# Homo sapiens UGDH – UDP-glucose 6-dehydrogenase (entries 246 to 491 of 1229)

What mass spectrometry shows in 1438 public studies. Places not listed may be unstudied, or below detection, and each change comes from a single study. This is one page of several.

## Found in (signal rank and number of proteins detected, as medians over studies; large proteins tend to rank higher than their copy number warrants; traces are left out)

- JJN-3 cells — rank 570 of 8400 (1 study)
- Calu-3 cells — rank 540 of 7400 (2 studies, 360 to 720)
- HFE cells — rank 260 of 1700 (1 study)
- SUM159PT cells — rank 470 of 5600 (6 studies, 170 to 1100)
- liver metastasis — rank 530 of 7000 (1 study)
- Calu-3 cells (Homo sapiens with Severe acute respiratory syndrome coronavirus 2) — rank 540 of 7400 (4 studies, 390 to 570)
- vagina (microbial community with Homo sapiens) — rank 140 of 520 (1 study)
- SGBS preadipocytes — rank 320 of 2600 (1 study)
- 2-cell embryo — rank 500 of 6100 (1 study)
- LX-2 cells — rank 550 of 7300 (2 studies, 490 to 600)
- neural progenitor cells — rank 490 of 5700 (5 studies, 130 to 1000)
- C-28/I2 cells — rank 400 of 3800 (1 study)
- SK-MEL-28 cells — rank 540 of 7000 (2 studies, 250 to 830)
- hepatocyte-like cells — rank 370 of 3300 (1 study)
- BT-20 cells — rank 500 of 6000 (2 studies, 440 to 570)
- lung adenocarcinoma — rank 450 of 4800 (2 studies, 250 to 650)
- iPSC-derived midbrain progenitor cells — rank 530 of 6700 (1 study)
- tumor pericytes — rank 490 of 5600 (1 study)
- Hs68 cells — rank 220 of 1200 (1 study)
- granulosa cells — rank 410 of 4000 (4 studies, 280 to 930)
- mesangial cells — rank 540 of 6800 (1 study)
- ileum — rank 390 of 3500 (1 study)
- urothelial cells (Homo sapiens with BK polyomavirus) — rank 580 of 7500 (1 study)
- BJ fibroblasts — rank 330 of 2500 (1 study)
- PANC-1 and stellate cell co-culture — rank 310 of 2200 (1 study)
- T24 cells — rank 440 of 4400 (4 studies, 280 to 1000)
- iPSC-derived neuronal cells — rank 590 of 7600 (1 study)
- NCM460 cells — rank 250 of 1300 (1 study)
- germinal vesicle oocytes — rank 520 of 6000 (1 study)
- prostate cancer cells — rank 570 of 7100 (3 studies, 310 to 790)
- embryoid bodies — rank 590 of 7200 (1 study)
- ovarian tumor — rank 590 of 7300 (3 studies, 320 to 970)
- cartilage — rank 170 of 620 (1 study)
- BxPC-3 cells — rank 410 of 3300 (3 studies, 400 to 540)
- differentiated neural progenitor cells — rank 550 of 5900 (1 study)
- induced pluripotent stem cells — rank 600 of 7000 (20 studies, middle half 500 to 720)
- ovarian clear cell carcinoma cells — rank 560 of 6100 (1 study)
- tumor — rank 570 of 6200 (1 study)
- pancreatic ductal adenocarcinoma xenograft (Homo sapiens with Mus musculus) — rank 380 of 2800 (1 study)
- medulloblastoma — rank 650 of 7700 (2 studies, 540 to 750)
- OECM-1 cells — rank 600 of 6700 (1 study)
- SW480 cells — rank 590 of 6500 (9 studies, middle half 570 to 640)
- alveolar type 2 epithelial cells — rank 380 of 2600 (1 study)
- HCC827 cells — rank 500 of 4500 (2 studies, 45 to 950)
- PC-3 and PC-3M cells — rank 380 of 2600 (1 study)
- pancreatic stroma — rank 340 of 2000 (1 study)
- SNU-387 cells — rank 600 of 6300 (2 studies, 560 to 640)
- neural stem cells — rank 690 of 8400 (2 studies, 250 to 1100)
- A1847 cells — rank 500 of 4400 (1 study)
- cerebral organoids — rank 560 of 5400 (9 studies, middle half 420 to 960)
- iPSC-derived myoblasts — rank 580 of 5700 (1 study)
- SNU-C5 cells (Homo sapiens with Escherichia coli) — rank 730 of 9100 (1 study)
- HPNE cells — rank 540 of 4900 (1 study)
- H441 cells — rank 670 of 7600 (3 studies, 420 to 840)
- iPSC-derived neural cells — rank 710 of 8300 (1 study)
- H9 embryonic stem cells — rank 530 of 4600 (1 study)
- lung microvascular endothelial cells — rank 530 of 4600 (1 study)
- kidney organoids — rank 490 of 3800 (2 studies, 380 to 590)
- NB1 cells — rank 720 of 8300 (2 studies, 450 to 990)
- SW620 cells — rank 560 of 5000 (6 studies, 370 to 840)
- synovial membrane — rank 660 of 7000 (1 study)
- ES-2 cells — rank 550 of 4800 (1 study)
- colorectal tumor — rank 510 of 4000 (5 studies, 260 to 680)
- SNU-C5 cells — rank 710 of 8000 (1 study)
- BT12 cells — rank 390 of 2400 (1 study)
- Capan-2 cells — rank 390 of 2400 (3 studies, 220 to 820)
- pancreatic tumor — rank 570 of 5100 (4 studies, 490 to 650)
- NCI-H1650 cells — rank 470 of 3300 (1 study)
- brain microvascular endothelial cells — rank 560 of 4900 (5 studies, 420 to 690)
- metastatic tumor — rank 370 of 2100 (1 study)
- WPMY-1 cells — rank 450 of 3100 (1 study)
- NUGC-4 cells — rank 400 of 2300 (1 study)
- CHME3 cells — rank 510 of 3800 (1 study)
- NCI-H838 cells — rank 470 of 3100 (1 study)
- epiretinal membrane — rank 290 of 1200 (1 study)
- pancreas — rank 500 of 3600 (6 studies, 440 to 920)
- TT cells — rank 760 of 8100 (1 study)
- urinary bladder — rank 470 of 3100 (2 studies, 49 to 890)
- RPTEC/TERT1 cells — rank 490 of 3300 (2 studies, 420 to 560)
- terminal ileum — rank 330 of 1500 (1 study)
- HCT116 cells — rank 610 of 5100 (34 studies, middle half 530 to 840)
- medulloblastoma tumor — rank 780 of 8300 (1 study)
- LGG275 astrocytoma cells — rank 630 of 5300 (1 study)
- MKN45 cells — rank 420 of 2400 (1 study)
- aortic valve — rank 530 of 3800 (1 study)
- luminal progenitor cells — rank 660 of 5800 (1 study)
- A2780 cells — rank 680 of 6100 (4 studies, 290 to 1100)
- SF188 cells — rank 460 of 2800 (1 study)
- PC-3 cells — rank 670 of 5800 (10 studies, middle half 480 to 690)
- osteosarcoma cells — rank 740 of 7100 (1 study)
- trophectoderm-like cells — rank 820 of 8600 (1 study)
- cultured cancer cells — rank 810 of 8300 (1 study)
- N/TERT keratinocytes — rank 610 of 4700 (1 study)
- rectal cancer — rank 560 of 4000 (1 study)
- iPSC-derived midbrain dopaminergic neurons — rank 740 of 6800 (2 studies, 160 to 1300)
- valve interstitial cells — rank 780 of 7600 (1 study)
- neuroepithelial stem cells — rank 510 of 3200 (1 study)
- EGI-1 cells — rank 680 of 5800 (1 study)
- U2OS cells — rank 650 of 5200 (18 studies, middle half 530 to 740)
- 786-O cells — rank 300 of 1100 (4 studies, 82 to 550)
- articular cartilage — rank 570 of 3800 (2 studies, 150 to 980)
- dermal microvascular endothelial cells — rank 750 of 6700 (2 studies, 710 to 780)
- HK-2 cells (Homo sapiens with Severe acute respiratory syndrome coronavirus 2) — rank 600 of 4300 (1 study)
- GAMG cells — rank 760 of 7000 (2 studies, 650 to 880)
- NCI-H1568 cells — rank 780 of 7200 (1 study)
- brainstem organoids — rank 510 of 3000 (1 study)
- NIH:OVCAR-3 cells — rank 650 of 4900 (1 study)
- myotubes — rank 470 of 2500 (3 studies, 360 to 480)
- RKO cells — rank 680 of 5200 (9 studies, middle half 630 to 890)
- iPSC-derived cardiomyocyte differentiation culture — rank 620 of 4400 (1 study)
- Panc 10.05 cells — rank 700 of 5500 (1 study)
- U-87 MG cells — rank 680 of 5200 (4 studies, 540 to 860)
- 1BR3-hTERT cells — rank 810 of 7400 (1 study)
- DAOY cells — rank 730 of 5900 (2 studies, 520 to 940)
- double-positive cells — rank 720 of 5800 (1 study)
- telencephalic organoids — rank 730 of 5900 (1 study)
- astrocytes — rank 600 of 4000 (3 studies, 440 to 1200)
- melanoma — rank 820 of 7300 (3 studies, 620 to 1200)
- SCC13 cells — rank 630 of 4400 (1 study)
- oocytes — rank 420 of 1900 (1 study)
- IMR-32 cells — rank 540 of 3200 (1 study)
- Mast97 cells — rank 900 of 8700 (1 study)
- exocrine pancreas parenchyma — rank 480 of 2500 (1 study)
- kidney tubules — rank 680 of 5000 (1 study)
- chorionic villi — rank 380 of 1500 (1 study)
- SK-N-SH cells (Homo sapiens with Severe acute respiratory syndrome coronavirus 2) — rank 660 of 4600 (1 study)
- breast cell lines — rank 480 of 2300 (1 study)
- RD cells (Homo sapiens with Enterovirus A71) — rank 500 of 2600 (1 study)
- pancreatic islets — rank 680 of 4700 (3 studies, 350 to 1000)
- MD55A3 cells — rank 870 of 7700 (1 study)
- ECRF24 cells — rank 570 of 3300 (1 study)
- kidney cortex — rank 680 of 4600 (2 studies, 450 to 910)
- embryonic stem cells — rank 840 of 7100 (6 studies, 440 to 1200)
- BT40 cells — rank 680 of 4600 (1 study)
- SQ20B cells — rank 570 of 3200 (1 study)
- kidney — rank 550 of 3000 (9 studies, middle half 450 to 670)
- bladder cancer cell lines — rank 700 of 4900 (1 study)
- epithelial cells — rank 540 of 2900 (1 study)
- RD cells — rank 890 of 7700 (2 studies, 570 to 1200)
- pleura — rank 760 of 5500 (1 study)
- iPSC-derived endothelial cells — rank 840 of 6700 (1 study)
- lung — rank 650 of 4000 (8 studies, middle half 370 to 950)
- ARPE-19 cells — rank 830 of 6600 (2 studies, 720 to 930)
- infrarenal aorta — rank 490 of 2300 (1 study)
- endometrial stromal cells — rank 360 of 1300 (1 study)
- skeletal muscle fibers — rank 470 of 2100 (4 studies, 130 to 670)
- mural thrombus — rank 430 of 1700 (1 study)
- SW480 and SW620 cells — rank 620 of 3700 (1 study)
- pancreatic tumor stroma — rank 450 of 1900 (1 study)
- alveoli — rank 390 of 1400 (1 study)
- HFF cells infected with parasites (Toxoplasma gondii with Homo sapiens) — rank 660 of 4000 (1 study)
- HMEC-1 cells — rank 600 of 3300 (1 study)
- lymphoblastoid cells — rank 630 of 3600 (2 studies, 510 to 740)
- pancreatic stellate cells — rank 540 of 2600 (2 studies, 410 to 660)
- midbrain organoids — rank 690 of 4400 (2 studies, 660 to 720)
- small intestine epithelium — rank 310 of 890 (1 study)
- pancreatic tumor epithelium — rank 590 of 3200 (1 study)
- naive pluripotent stem cells — rank 690 of 4300 (1 study)
- intestinal organoid monolayers (Homo sapiens with microbial community) — rank 840 of 6300 (1 study)
- GSC456 glioblastoma stem cells — rank 890 of 7000 (1 study)
- IGROV1 cells — rank 760 of 5200 (1 study)
- SK-MEL-2 cells — rank 860 of 6600 (1 study)
- bronchial epithelial cells — rank 650 of 3700 (3 studies, 590 to 1100)
- sonicate fluid — rank 560 of 2700 (1 study)
- thrombus — rank 520 of 2300 (1 study)
- esophagus — rank 570 of 2800 (6 studies, 280 to 1200)
- Ewing sarcoma xenograft tumors (Homo sapiens with Mus musculus) — rank 810 of 5600 (1 study)
- LUHMES cells — rank 740 of 4700 (2 studies, 560 to 920)
- 293T cells (Homo sapiens with Severe acute respiratory syndrome coronavirus 2) — rank 940 of 7600 (1 study)
- HAP1 cells — rank 910 of 7000 (12 studies, middle half 790 to 1100)
- KYSE-270 cells — rank 990 of 8300 (1 study)
- SNU-423 cells — rank 890 of 6600 (1 study)
- iPSC-derived astrocytes (Homo sapiens with JC polyomavirus) — rank 950 of 7600 (1 study)
- carotid atherosclerotic plaque — rank 610 of 3000 (2 studies, 360 to 850)
- OVCAR-8 cells — rank 860 of 6000 (3 studies, 570 to 1200)
- lymphoma cell lines — rank 1100 of 9100 (1 study)
- H1975 cells — rank 620 of 3000 (1 study)
- ACHN cells — rank 660 of 3400 (1 study)
- SK-N-SH cells (Homo sapiens with West Nile virus) — rank 650 of 3200 (1 study)
- BPH1 cells — rank 450 of 1600 (1 study)
- MAST109 cells — rank 1100 of 8700 (1 study)
- H1688 cells — rank 540 of 2200 (1 study)
- SK-N-SH cells (Homo sapiens with Japanese encephalitis virus) — rank 650 of 3200 (1 study)
- JSQ-3 cells — rank 660 of 3300 (1 study)
- stem cell-derived cardiomyocyte aggregates — rank 740 of 4000 (1 study)
- nucleus pulposus — rank 340 of 830 (1 study)
- endometrial organoids — rank 380 of 1100 (1 study)
- LM2 cells — rank 1000 of 7400 (1 study)
- outer annulus fibrosus — rank 460 of 1500 (1 study)
- fibroblastic foci — rank 530 of 2000 (2 studies, 490 to 570)
- umbilical vein endothelial cells — rank 760 of 4100 (6 studies, 580 to 1100)
- breast — rank 780 of 4200 (4 studies, 260 to 1400)
- NT2 cells — rank 940 of 6100 (2 studies, 770 to 1100)
- NT2-D1 cells — rank 830 of 4800 (1 study)
- podocytes — rank 620 of 2700 (2 studies, 590 to 650)
- CD34+ hematopoietic stem/progenitor cells — rank 1000 of 7000 (1 study)
- sperm — rank 700 of 3300 (8 studies, middle half 550 to 850)
- colon cancer cells — rank 950 of 6100 (1 study)
- coronary artery endothelial cells — rank 760 of 3900 (4 studies, 360 to 1200)
- MO3.13 cells — rank 540 of 2000 (3 studies, 180 to 640)
- pancreatic neuroendocrine neoplasm — rank 1000 of 7000 (1 study)
- oral squamous cell carcinoma — rank 820 of 4600 (1 study)
- SK-MEL-147 cells — rank 1100 of 8000 (1 study)
- seminal plasma — rank 340 of 780 (1 study)
- H1299 cells — rank 1000 of 7300 (3 studies, 440 to 1400)
- menstrual blood-derived mesenchymal stem cells — rank 440 of 1300 (1 study)
- blood — rank 380 of 950 (1 study)
- A431 cells — rank 970 of 6200 (4 studies, 800 to 1600)
- ERα-CALUX cells — rank 860 of 4700 (1 study)
- duodenum — rank 460 of 1300 (2 studies, 420 to 500)
- 2102Ep cells — rank 710 of 3200 (1 study)
- iPSC-derived retinal pigment epithelium — rank 1100 of 7600 (1 study)
- NALM-6 cells — rank 1100 of 8100 (1 study)
- pluripotent stem cell-derived neurons — rank 820 of 4100 (1 study)
- NP/inner annulus fibrosus — rank 400 of 990 (1 study)
- Caki-1 cells — rank 610 of 2200 (3 studies, 240 to 630)
- inner annulus fibrosus — rank 400 of 970 (1 study)
- tumor interstitial fluid — rank 610 of 2200 (1 study)
- CaOV3 cells — rank 920 of 5000 (1 study)
- HPDE cells — rank 650 of 2500 (1 study)
- cortical organoids — rank 910 of 4800 (5 studies, 310 to 1600)
- gingival crevicular fluid (Homo sapiens with microbial community) — rank 650 of 2500 (1 study)
- A431/CCKBR cells — rank 780 of 3500 (1 study)
- aortic endothelial cells — rank 1000 of 6100 (2 studies, 900 to 1200)
- bronchial epithelial cells (Homo sapiens with Severe acute respiratory syndrome coronavirus 2) — rank 960 of 5400 (1 study)
- glioma stem cells — rank 1100 of 7000 (3 studies, 1100 to 1300)
- bronchial epithelial cells (Homo sapiens with Severe acute respiratory syndrome-related coronavirus) — rank 970 of 5400 (1 study)
- SK-N-BE(2) cells (Homo sapiens with Human alphaherpesvirus 3) — rank 990 of 5600 (1 study)
- AGS cells — rank 970 of 5300 (3 studies, 570 to 1100)
- HD-MB03 cells — rank 880 of 4300 (2 studies, 820 to 950)
- hCMEC/D3 cells — rank 1000 of 5500 (2 studies, 510 to 1500)
- CD8+ T cells — rank 600 of 2000 (2 studies, 590 to 620)
- iris — rank 710 of 2800 (1 study)
- low-grade serous ovarian cancer cells — rank 790 of 3400 (1 study)
- QH cells — rank 820 of 3500 (1 study)
- HSMM-C3 cells — rank 880 of 4100 (1 study)
- liver endothelial cells — rank 1300 of 8400 (1 study)
- KM12 cells — rank 1000 of 5500 (2 studies, 440 to 1600)
- blood outgrowth endothelial cells — rank 1300 of 8300 (1 study)
- iPSC-derived astrocytes — rank 1100 of 6800 (4 studies, 390 to 1500)
- trophoblast stem cells — rank 1000 of 5200 (2 studies, 780 to 1200)
- pluripotent stem cells — rank 1000 of 5600 (1 study)
- SiHa cells (Homo sapiens with Human papillomavirus type 16) — rank 870 of 3900 (1 study)
- Patu-T cells — rank 730 of 2800 (1 study)
- low-grade serous ovarian carcinoma cell lines — rank 1000 of 5500 (1 study)
- gastric tumor tissue — rank 540 of 1500 (1 study)